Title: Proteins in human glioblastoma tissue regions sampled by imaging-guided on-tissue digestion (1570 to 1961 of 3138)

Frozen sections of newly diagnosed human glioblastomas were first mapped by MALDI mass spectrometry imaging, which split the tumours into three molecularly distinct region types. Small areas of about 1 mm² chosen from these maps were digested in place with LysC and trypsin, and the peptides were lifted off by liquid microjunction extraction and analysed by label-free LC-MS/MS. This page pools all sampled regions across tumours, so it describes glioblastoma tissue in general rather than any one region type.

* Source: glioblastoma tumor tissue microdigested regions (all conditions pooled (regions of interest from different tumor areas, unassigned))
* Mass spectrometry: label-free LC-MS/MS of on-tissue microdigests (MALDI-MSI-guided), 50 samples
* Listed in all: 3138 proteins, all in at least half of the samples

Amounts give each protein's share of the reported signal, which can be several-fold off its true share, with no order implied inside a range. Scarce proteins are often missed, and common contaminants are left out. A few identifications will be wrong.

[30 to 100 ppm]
* ABHD14B, Putative protein-lysine deacylase ABHD14B
* ACBD3, Golgi resident protein GCP60
* ACOT9, Acyl-coenzyme A thioesterase 9, mitochondrial
* ACSS3, Acyl-CoA synthetase short-chain family member 3, mitochondrial
* ACTA2/ACTG2, Actin, aortic smooth muscle
* ACTL6A, Actin-like protein 6A
* ADSS2, Adenylosuccinate synthetase isozyme 2
* AIP, AH receptor-interacting protein
* AK5, Adenylate kinase isoenzyme 5
* AKR1C3, Aldo-keto reductase family 1 member C3
* ALDH18A1, Delta-1-pyrroline-5-carboxylate synthase
* ALDH1B1, Aldehyde dehydrogenase X, mitochondrial
* ANLN, Anillin
* ANO6, Anoctamin-6
* ANP32B, Acidic leucine-rich nuclear phosphoprotein 32 family member B
* ANP32E, Acidic leucine-rich nuclear phosphoprotein 32 family member E
* ANXA4, Annexin A4
* ANXA7, Annexin A7
* AP1B1, AP-1 complex subunit beta-1
* AP3B2, AP-3 complex subunit beta-2
* APOH, Beta-2-glycoprotein 1
* APOO, MICOS complex subunit MIC26
* APOOL, MICOS complex subunit MIC27
* APPL2, DCC-interacting protein 13-beta
* ARHGAP35, Rho GTPase-activating protein 35
* ARL2, ADP-ribosylation factor-like protein 2
* ARPIN, Arpin
* ASAH1, Acid ceramidase
* ATAT1, Alpha-tubulin N-acetyltransferase 1
* ATL1, Atlastin-1
* ATP1B2, Sodium/potassium-transporting ATPase subunit beta-2
* ATP5MF, ATP synthase F(0) complex subunit f, mitochondrial
* ATP6V1G1, V-type proton ATPase subunit G 1
* ATXN10, Ataxin-10
* BAG6, Large proline-rich protein BAG6
* BBOX1, Gamma-butyrobetaine dioxygenase
* BPNT1, 3'(2'),5'-bisphosphate nucleotidase 1
* BSN, Protein bassoon
* BTF3L4, Transcription factor BTF3 homolog 4
* BUB3, Mitotic checkpoint protein BUB3
* C1orf198, Uncharacterized protein C1orf198
* C9, Complement component C9
* CAB39, Calcium-binding protein 39
* CACNA2D1, Voltage-dependent calcium channel subunit alpha-2/delta-1
* CADPS, Calcium-dependent secretion activator 1
* CAPS, Calcyphosin
* CAV1, Caveolin-1
* CBX5, Chromobox protein homolog 5
* CCDC22, Coiled-coil domain-containing protein 22
* CDC42EP1, Cdc42 effector protein 1
* CDK5, Cyclin-dependent kinase 5
* CEND1, Cell cycle exit and neuronal differentiation protein 1
* CHGA, Chromogranin-A
* CHMP4A, Charged multivesicular body protein 4a
* CHORDC1, Cysteine and histidine-rich domain-containing protein 1
* CISD1, CDGSH iron-sulfur domain-containing protein 1
* CLASP1, CLIP-associating protein 1
* CLINT1, Clathrin interactor 1
* CLIP1, CAP-Gly domain-containing linker protein 1
* CLNS1A, Methylosome subunit pICln
* COASY, Bifunctional coenzyme A synthase
* COLGALT1, Procollagen galactosyltransferase 1
* COPS3, COP9 signalosome complex subunit 3
* COPZ1, Coatomer subunit zeta-1
* CORO2B, Coronin-2B
* CPSF6, Cleavage and polyadenylation specificity factor subunit 6
* CPSF7, Cleavage and polyadenylation specificity factor subunit 7
* CRTAP, Cartilage-associated protein
* CSNK2A2, Casein kinase II subunit alpha'
* CSPG4, Chondroitin sulfate proteoglycan 4
* CSPG5, Chondroitin sulfate proteoglycan 5
* CTPS2, CTP synthase 2
* CUL1, Cullin-1
* CYB5B, Cytochrome b5 type B
* CYBB, NADPH oxidase 2
* CYRIA, CYFIP-related Rac1 interactor A
* DAG1, Dystroglycan 1
* DBT, Lipoamide acyltransferase component of branched-chain alpha-keto acid dehydrogenase complex, mitochondrial
* DDX46, Probable ATP-dependent RNA helicase DDX46
* DFFA, DNA fragmentation factor subunit alpha
* DHRS7, Dehydrogenase/reductase SDR family member 7
* DHX30, ATP-dependent RNA helicase DHX30
* DKC1, H/ACA ribonucleoprotein complex subunit DKC1
* DMD, Dystrophin
* DNAJA2, DnaJ homolog subfamily A member 2
* DNAJB11, DnaJ homolog subfamily B member 11
* DNAJC25/GNG10, DnaJ homolog subfamily C member 25
* DNAJC8, DnaJ homolog subfamily C member 8
* DPM1, Dolichol-phosphate mannosyltransferase subunit 1
* DPP6, A-type potassium channel modulatory protein DPP6
* DPY30, Protein dpy-30 homolog
* DYNLL2, Dynein light chain 2, cytoplasmic
* ECI1, Enoyl-CoA delta isomerase 1, mitochondrial
* EEF1E1, Eukaryotic translation elongation factor 1 epsilon-1
* EFHD2, EF-hand domain-containing protein D2
* EHD2, EH domain-containing protein 2
* EIF6, Eukaryotic translation initiation factor 6
* ELOB, Elongin-B
* EMD, Emerin
* EML4, Echinoderm microtubule-associated protein-like 4
* EPB41, Protein 4.1
* EXOC1, Exocyst complex component 1
* EXOC2, Exocyst complex component 2
* EXOC3, Exocyst complex component 3
* EXOC4, Exocyst complex component 4
* FMN2, Formin-2
* FYN, Tyrosine-protein kinase Fyn
* GAB1, GRB2-associated-binding protein 1
* GAPVD1, GTPase-activating protein and VPS9 domain-containing protein 1
* GBP2, Guanylate-binding protein 2
* GDA, Guanine deaminase
* GFPT1, Glutamine--fructose-6-phosphate aminotransferase [isomerizing] 1
* GFUS, GDP-L-fucose synthase
* GGCT, Gamma-glutamylcyclotransferase
* GGT5, Glutathione hydrolase 5 proenzyme
* GLB1, Beta-galactosidase
* GLRX, Glutaredoxin-1
* GNAI3, Guanine nucleotide-binding protein G(i) subunit alpha-3
* GNAZ, Guanine nucleotide-binding protein G(z) subunit alpha
* GPC1, Glypican-1
* GPHN, Gephyrin
* GPM6A, Neuronal membrane glycoprotein M6-a
* GRIPAP1, GRIP1-associated protein 1
* GSDME, Gasdermin-E
* GSTT1, Glutathione S-transferase theta-1
* GSTT2B/GSTT2, Glutathione S-transferase theta-2B
* HAGH, Hydroxyacylglutathione hydrolase, mitochondrial
* HCFC1, Host cell factor 1
* HDAC2, Histone deacetylase 2
* HEBP2, Heme-binding protein 2
* HNMT, Histamine N-methyltransferase
* HNRNPH2, Heterogeneous nuclear ribonucleoprotein H2
* HSPBP1, Hsp70-binding protein 1
* IFIT3, Interferon-induced protein with tetratricopeptide repeats 3
* INF2, Inverted formin-2
* IPO8, Importin-8
* IPO9, Importin-9
* IRGQ, Immunity-related GTPase family Q protein
* ISOC2, Isochorismatase domain-containing protein 2
* ITGAV, Integrin alpha-V
* ITGB1, Integrin beta-1
* ITPA, Inosine triphosphate pyrophosphatase
* ITPKB, Inositol-trisphosphate 3-kinase B
* IVD, Isovaleryl-CoA dehydrogenase, mitochondrial
* KGD4, Alpha-ketoglutarate dehydrogenase component 4
* KHDRBS3, KH domain-containing, RNA-binding, signal transduction-associated protein 3
* KIF1A, Kinesin-like protein KIF1A
* KPNA1, Importin subunit alpha-5
* KPNA3, Importin subunit alpha-4
* KYAT1, Kynurenine--oxoglutarate transaminase 1
* LAMA4, Laminin subunit alpha-4
* LAMB2, Laminin subunit beta-2
* LAMTOR5, Ragulator complex protein LAMTOR5
* LGALS3BP, Galectin-3-binding protein
* LMAN2, Vesicular integral-membrane protein VIP36
* LRRC40, Leucine-rich repeat-containing protein 40
* LUC7L2/FMC1, Putative RNA-binding protein Luc7-like 2
* LYPLAL1, Lysophospholipase-like protein 1
* LZIC, Protein LZIC
* MAGOHB/MAGOH, Protein mago nashi homolog 2
* MAP2K4, Dual specificity mitogen-activated protein kinase kinase 4
* MAP4K4, Mitogen-activated protein kinase kinase kinase kinase 4
* MAP7D1, MAP7 domain-containing protein 1
* MCAM, Cell surface glycoprotein MUC18
* MCTS1, Malignant T-cell-amplified sequence 1
* ME3, NADP-dependent malic enzyme, mitochondrial
* MESD, LRP chaperone MESD
* MFF, Mitochondrial fission factor
* MPP1, 55 kDa erythrocyte membrane protein
* MPP2, MAGUK p55 subfamily member 2
* MTA2, Metastasis-associated protein MTA2
* MTCH2, Mitochondrial carrier homolog 2
* MXRA7, Matrix-remodeling-associated protein 7
* MYLK, Myosin light chain kinase, smooth muscle
* MYO1C, Unconventional myosin-Ic
* MYO1D, Unconventional myosin-Id
* MYO1E, Unconventional myosin-Ie
* NDUFA13, NADH dehydrogenase [ubiquinone] 1 alpha subcomplex subunit 13
* NDUFB3, NADH dehydrogenase [ubiquinone] 1 beta subcomplex subunit 3
* NDUFB8, NADH dehydrogenase [ubiquinone] 1 beta subcomplex subunit 8, mitochondrial
* NEBL, Nebulette
* NECAP1, Adaptin ear-binding coat-associated protein 1
* NECAP2, Adaptin ear-binding coat-associated protein 2
* NECTIN1, Nectin-1
* NEK9, Serine/threonine-protein kinase Nek9
* NFS1, Cysteine desulfurase
* NLN, Neurolysin, mitochondrial
* NRAS, GTPase NRas
* NT5C2, Cytosolic purine 5'-nucleotidase
* NTPCR, Cancer-related nucleoside-triphosphatase
* NUDT5, ADP-sugar pyrophosphatase
* NUP214, Nuclear pore complex protein Nup214
* NUP93, Nuclear pore complex protein Nup93
* OCRL, Inositol polyphosphate 5-phosphatase OCRL
* OMG, Oligodendrocyte-myelin glycoprotein
* OPTN, Optineurin
* PABPC4, Polyadenylate-binding protein 4
* PAPSS1, Bifunctional 3'-phosphoadenosine 5'-phosphosulfate synthase 1
* PCCB, Propionyl-CoA carboxylase beta chain, mitochondrial
* PCDH1, Protocadherin-1
* PCYT2, Ethanolamine-phosphate cytidylyltransferase
* PDE12, 2',5'-phosphodiesterase 12
* PDHX, Pyruvate dehydrogenase protein X component, mitochondrial
* PDLIM4, PDZ and LIM domain protein 4
* PDLIM7, PDZ and LIM domain protein 7
* PEPD, Xaa-Pro dipeptidase
* PFDN5, Prefoldin subunit 5
* PGM3, Phosphoacetylglucosamine mutase
* PITRM1, Presequence protease, mitochondrial
* PLCB1, 1-phosphatidylinositol 4,5-bisphosphate phosphodiesterase beta-1
* PLCD3, 1-phosphatidylinositol 4,5-bisphosphate phosphodiesterase delta-3
* PLOD1, Procollagen-lysine,2-oxoglutarate 5-dioxygenase 1
* PLPBP, Pyridoxal phosphate homeostasis protein
* PLXNA4, Plexin-A4
* PLXNB2, Plexin-B2
* PML, Protein PML
* PMP2, Myelin P2 protein
* PMPCB, Mitochondrial-processing peptidase subunit beta
* PON1, Serum paraoxonase/arylesterase 1
* PPIL3, Peptidyl-prolyl cis-trans isomerase-like 3
* PPM1G, Protein phosphatase 1G
* PPP1CA, Serine/threonine-protein phosphatase PP1-alpha catalytic subunit
* PPP1R14B, Protein phosphatase 1 regulatory subunit 14B
* PPP1R21, Protein phosphatase 1 regulatory subunit 21
* PPP5C, Serine/threonine-protein phosphatase 5
* PRCP, Lysosomal Pro-X carboxypeptidase
* PRELP, Prolargin
* PREPL, Prolyl endopeptidase-like
* PREX1, Phosphatidylinositol 3,4,5-trisphosphate-dependent Rac exchanger 1 protein
* PRKAA1, 5'-AMP-activated protein kinase catalytic subunit alpha-1
* PRKAR2B, cAMP-dependent protein kinase type II-beta regulatory subunit
* PRPSAP1, Phosphoribosyl pyrophosphate synthase-associated protein 1
* PSMB7, Proteasome subunit beta type-7
* PSMB8, Proteasome subunit beta type-8
* PSMD10, 26S proteasome non-ATPase regulatory subunit 10
* PSPC1, Paraspeckle component 1
* PTGR2, Prostaglandin reductase 2
* PTK2, Focal adhesion kinase 1
* PTPN12, Tyrosine-protein phosphatase non-receptor type 12
* PTPRA, Receptor-type tyrosine-protein phosphatase alpha
* PTRHD1, Putative peptidyl-tRNA hydrolase PTRHD1
* PTX3, Pentraxin-related protein PTX3
* RAB13, Ras-related protein Rab-13
* RAB1A, Ras-related protein Rab-1A
* RAB23, Ras-related protein Rab-23
* RAB3GAP2, Rab3 GTPase-activating protein non-catalytic subunit
* RAB8A, Ras-related protein Rab-8A
* RALA, Ras-related protein Ral-A
* RANBP3, Ran-binding protein 3
* RAVER1, Ribonucleoprotein PTB-binding 1
* RBBP7, Histone-binding protein RBBP7
* RCC1, Regulator of chromosome condensation
* RMDN1, Regulator of microtubule dynamics protein 1
* RNPS1, RNA-binding protein with serine-rich domain 1
* RPA3, Replication protein A 14 kDa subunit
* RPRD1B, Regulation of nuclear pre-mRNA domain-containing protein 1B
* RSL1D1, Ribosomal L1 domain-containing protein 1
* S100A1, Protein S100-A1
* S100A4, Protein S100-A4
* S100A9, Protein S100-A9
* SAE1, SUMO-activating enzyme subunit 1
* SEC16A, Protein transport protein Sec16A
* SEC24C, Protein transport protein Sec24C
* SERPIND1, Heparin cofactor 2
* SERPINF2, Alpha-2-antiplasmin
* SF3A3, Splicing factor 3A subunit 3
* SGIP1, SH3-containing GRB2-like protein 3-interacting protein 1
* SH3GL1, Endophilin-A2
* SLC25A22, Mitochondrial glutamate carrier 1
* SLC8A2, Sodium/calcium exchanger 2
* SMARCA4, SWI/SNF-related matrix-associated actin-dependent regulator of chromatin subfamily A member 4
* SMARCA5, SWI/SNF-related matrix-associated actin-dependent regulator of chromatin subfamily A member 5
* SMC3, Structural maintenance of chromosomes protein 3
* SMU1, WD40 repeat-containing protein SMU1
* SNRPD1, Small nuclear ribonucleoprotein Sm D1
* SNTB1, Beta-1-syntrophin
* SNX17, Sorting nexin-17
* SPAG9, C-Jun-amino-terminal kinase-interacting protein 4
* SPTA1, Spectrin alpha chain, erythrocytic 1
* SPTB, Spectrin beta chain, erythrocytic
* SRP72, Signal recognition particle subunit SRP72
* SRPRB, Signal recognition particle receptor subunit beta
* SRRM1, Serine/arginine repetitive matrix protein 1
* SRRT, Serrate RNA effector molecule homolog
* SRSF11, Serine/arginine-rich splicing factor 11
* SSR4, Translocon-associated protein subunit delta
* STIM1, Stromal interaction molecule 1
* STRN, Striatin
* STX4, Syntaxin-4
* SUGP2, SURP and G-patch domain-containing protein 2
* SUPT16H, FACT complex subunit SPT16
* SWAP70, Switch-associated protein 70
* TBCD, Tubulin-specific chaperone D
* TFAM, Transcription factor A, mitochondrial
* TGM2, Protein-glutamine gamma-glutamyltransferase 2
* THOP1, Thimet oligopeptidase
* TIGAR, Fructose-2,6-bisphosphatase TIGAR
* TIMM9, Mitochondrial import inner membrane translocase subunit Tim9
* TMEM109, Voltage-gated monoatomic cation channel TMEM109
* TMT1B, Thiol S-methyltransferase TMT1B
* TOM1L2, TOM1-like protein 2
* TRA2A, Transformer-2 protein homolog alpha
* TRIM9, E3 ubiquitin-protein ligase TRIM9
* TSC22D4, TSC22 domain family protein 4
* TSFM, Elongation factor Ts, mitochondrial
* TTLL12, Tubulin--tyrosine ligase-like protein 12
* TUBA8, Tubulin alpha-8 chain
* TUBG2/TUBG1, Tubulin gamma-2 chain
* U2AF1/U2AF1L4, Splicing factor U2AF 35 kDa subunit
* UBA3, NEDD8-activating enzyme E1 catalytic subunit
* UBA5, Ubiquitin-like modifier-activating enzyme 5
* UBTF, Nucleolar transcription factor 1
* UCHL5, Ubiquitin carboxyl-terminal hydrolase isozyme L5
* UFC1, Ubiquitin-fold modifier-conjugating enzyme 1
* UFD1, Ubiquitin recognition factor in ER-associated degradation protein 1
* UGDH, UDP-glucose 6-dehydrogenase
* UMPS, Uridine 5'-monophosphate synthase
* USP7, Ubiquitin carboxyl-terminal hydrolase 7
* VAMP3, Vesicle-associated membrane protein 3
* VASP, Vasodilator-stimulated phosphoprotein
* VAT1L, Synaptic vesicle membrane protein VAT-1 homolog-like
* VPS13C, Intermembrane lipid transfer protein VPS13C
* VPS26B, Vacuolar protein sorting-associated protein 26B
* VPS45, Vacuolar protein sorting-associated protein 45
* VTA1, Vacuolar protein sorting-associated protein VTA1 homolog
* VWA1, von Willebrand factor A domain-containing protein 1
* WASF1, Actin-binding protein WASF1
* WIPF1, WAS/WASL-interacting protein family member 1
* XRN2, 5'-3' exoribonuclease 2
* ZNF512, Zinc finger protein 512

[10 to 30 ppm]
* AASDHPPT, L-aminoadipate-semialdehyde dehydrogenase-phosphopantetheinyl transferase
* ARFGAP2, ADP-ribosylation factor GTPase-activating protein 2
* ATP13A1, Endoplasmic reticulum transmembrane helix translocase
* BLMH, Bleomycin hydrolase
* CHTOP, Chromatin target of PRMT1 protein
* COX7A2L, Cytochrome c oxidase subunit 7A2-like, mitochondrial
* CSTF2, Cleavage stimulation factor subunit 2
* DDX23, Probable ATP-dependent RNA helicase DDX23
* DNAJC6, Auxilin
* DPYD, Dihydropyrimidine dehydrogenase [NADP(+)]
* EDC4, Enhancer of mRNA-decapping protein 4
* EEFSEC, Selenocysteine-specific elongation factor
* EIF1AX/EIF1AY, Eukaryotic translation initiation factor 1A, X-chromosomal
* ELMO1, Engulfment and cell motility protein 1
* ERBIN, Erbin
* EXOC5, Exocyst complex component 5
* FAF2, FAS-associated factor 2
* GCDH, Glutaryl-CoA dehydrogenase, mitochondrial
* HS1BP3, HCLS1-binding protein 3
* IGKV3-20, Immunoglobulin kappa variable 3-20
* LANCL2, LanC-like protein 2
* LARS2, Leucine--tRNA ligase, mitochondrial
* LSM2, U6 snRNA-associated Sm-like protein LSm2
* LSM3, U6 snRNA-associated Sm-like protein LSm3
* MARK2, Serine/threonine-protein kinase MARK2
* MATN2, Matrilin-2
* MCRIP1, Mapk-regulated corepressor-interacting protein 1
* MYO1B, Unconventional myosin-Ib
* NCDN, Neurochondrin
* NDUFS8, NADH dehydrogenase [ubiquinone] iron-sulfur protein 8, mitochondrial
* NSUN2, RNA cytosine C(5)-methyltransferase NSUN2
* NUDCD3, NudC domain-containing protein 3
* OGA, Protein O-GlcNAcase
* PANK4, 4'-phosphopantetheine phosphatase
* PDCD10, Programmed cell death protein 10
* PDXP, Chronophin
* PPFIA3, Liprin-alpha-3
* PRKAG1, 5'-AMP-activated protein kinase subunit gamma-1
* PSD3, PH and SEC7 domain-containing protein 3
* PSMB5, Proteasome subunit beta type-5
* RAB3GAP1, Rab3 GTPase-activating protein catalytic subunit
* RBM39, RNA-binding protein 39
* RBM4, RNA-binding protein 4
* RBM8A, RNA-binding protein 8A
* RGS7, Regulator of G-protein signaling 7
* RHOA, Transforming protein RhoA
* RSU1, Ras suppressor protein 1
* SAFB2, Scaffold attachment factor B2
* SKIC2, Superkiller complex protein 2
* SNX4, Sorting nexin-4
* SRP68, Signal recognition particle subunit SRP68
* SRSF9, Serine/arginine-rich splicing factor 9
* STEAP3, Metalloreductase STEAP3
* TAOK1, Serine/threonine-protein kinase TAO1
* TCEA1, Transcription elongation factor A protein 1
* TIMM13, Mitochondrial import inner membrane translocase subunit Tim13
* TIMM50, Mitochondrial import inner membrane translocase subunit TIM50
* TNS3, Tensin-3
* TP53I3, Quinone oxidoreductase PIG3
* UBQLN2, Ubiquilin-2
* USP10, Ubiquitin carboxyl-terminal hydrolase 10
* VAC14, Protein VAC14 homolog